non-specific serine/threonine protein kinase (Tc00.1047053508153.400) in Trypanosoma cruzi

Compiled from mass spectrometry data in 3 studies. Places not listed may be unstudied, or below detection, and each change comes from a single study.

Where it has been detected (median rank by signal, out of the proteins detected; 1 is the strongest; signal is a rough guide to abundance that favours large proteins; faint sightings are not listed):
- amastigotes [#470 of 4700 (1 study)]
- cultured cells (Trypanosoma cruzi with Rattus norvegicus) [#400 of 3100 (1 study)]
- trypomastigotes [#620 of 3400 (1 study)]
- cultured cells [#610 of 1900 (1 study)]
- cultured cells [#730 of 2600 (2 studies, 570 to 890)]
- epimastigotes [#1600 of 7500 (1 study)]

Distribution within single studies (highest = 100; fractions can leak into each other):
- amastigotes 100, trypomastigotes 83, epimastigotes 25

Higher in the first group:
- Trypanosoma cruzi CL Brener parasites | amastigote vs epimastigote stage | 3.6x (n=8)
- Trypanosoma cruzi Sylvio X10 metacyclic trypomastigotes purified from culture vs Trypanosoma cruzi Sylvio X10 epimastigotes from axenic culture | metacyclic trypomastigotes vs epimastigotes | 1.8x (n=4)
- Trypanosoma cruzi Sylvio X10 amastigotes purified from infected H9-C2 cardiomyocyte cultures vs Trypanosoma cruzi Sylvio X10 epimastigotes from axenic culture | amastigotes vs epimastigotes | 2.5x (n=4)
- Trypanosoma cruzi Sylvio X10 cell culture-derived trypomastigotes from infected H9-C2 cardiomyocyte cultures vs Trypanosoma cruzi Sylvio X10 epimastigotes from axenic culture | cell-derived trypomastigotes vs epimastigotes | 2x (n=4)